## dbpA (ATP-dependent RNA helicase DbpA), Escherichia coli [P21693]

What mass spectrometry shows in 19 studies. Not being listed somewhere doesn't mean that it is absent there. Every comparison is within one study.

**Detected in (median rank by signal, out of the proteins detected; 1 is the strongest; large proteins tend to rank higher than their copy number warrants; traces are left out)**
biofilm — no. 1200 of 2400 (1 study)
cultured cells (Escherichia coli with Escherichia virus T7) — no. 1300 of 2700 (1 study)
cultured cells — no. 1300 of 2100 (15 studies, middle half 1200 to 1400)
cultured cells (Escherichia coli with Escherichia phage hildybeyeler) — no. 1500 of 2400 (1 study)

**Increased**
aerobic vs anaerobic growth, wild type [Escherichia coli K-12 MG1655 cells grown in MOPS glucose minimal medium]: 2.1-fold (n=3)
45 min outgrowth vs stationary phase (0 min) [Escherichia coli K-12 cells growing in LB]: 9.9-fold (n=2)
90 min outgrowth vs stationary phase (0 min) [Escherichia coli K-12 cells growing in LB]: 7.4-fold (n=2)

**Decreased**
stationary phase (22 h) vs exponential phase (3 h) [Escherichia coli BLR(DE3) cells grown in Luria Bertani broth]: 4-fold (n=5)